# Solanum lycopersicum P69B (P69B protein)

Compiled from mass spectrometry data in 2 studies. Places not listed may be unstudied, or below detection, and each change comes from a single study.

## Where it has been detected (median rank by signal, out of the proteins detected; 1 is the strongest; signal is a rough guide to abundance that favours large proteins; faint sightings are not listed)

• xylem sap (Solanum lycopersicum with Fusarium oxysporum): no. 60 of 360 (1 study)
• xylem sap: no. 87 of 340 (1 study)

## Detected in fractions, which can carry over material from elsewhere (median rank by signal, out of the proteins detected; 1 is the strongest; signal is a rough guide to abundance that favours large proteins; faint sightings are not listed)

• phloem exudate: no. 26 of 1900 (1 study)

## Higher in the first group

• Fo47 plus Fusarium oxysporum f.sp. lycopersici co-inoculation vs mock, in xylem sap of susceptible C32 tomato plants: 11× (n=4)
• Fusarium oxysporum f.sp. lycopersici vs mock, in xylem sap of susceptible C32 tomato plants: 120× (n=4)